**Canis lupus PTPRZ1 (Protein-tyrosine-phosphatase)**

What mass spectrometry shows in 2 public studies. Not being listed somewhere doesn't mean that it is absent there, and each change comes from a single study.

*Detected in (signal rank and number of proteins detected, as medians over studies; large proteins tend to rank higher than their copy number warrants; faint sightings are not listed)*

* cerebrospinal fluid	#270 of 1000 (1 study)

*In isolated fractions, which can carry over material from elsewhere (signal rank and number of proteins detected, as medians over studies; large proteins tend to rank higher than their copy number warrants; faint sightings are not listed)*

* cerebrospinal fluid, SEC fraction 4	#71 of 1100 (1 study)
* cerebrospinal fluid, SEC fraction 5	#83 of 1200 (1 study)
* cerebrospinal fluid, depleted of abundant proteins	#260 of 1100 (1 study)
* cerebrospinal fluid, extracellular vesicles	#330 of 1300 (1 study)

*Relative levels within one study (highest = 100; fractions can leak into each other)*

* fractions of cerebrospinal fluid: SEC fraction 4 100, SEC fraction 5 60, depleted of abundant proteins 11, whole 8, down to extracellular vesicles 6

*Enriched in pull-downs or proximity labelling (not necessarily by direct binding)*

* claudin 15 pull-down vs GFP alone — anti-GFP pull-downs from MDCK-C7 cells expressing tagged human claudins or GFP — 2.5x (n=4)

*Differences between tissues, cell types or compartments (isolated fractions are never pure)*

* SEC fraction 3 vs SEC fraction 4 — pooled cerebrospinal fluid from dogs — 21x lower (n=3)
* SEC fraction 3 vs SEC fraction 5 — pooled cerebrospinal fluid from dogs — 11x lower (n=3)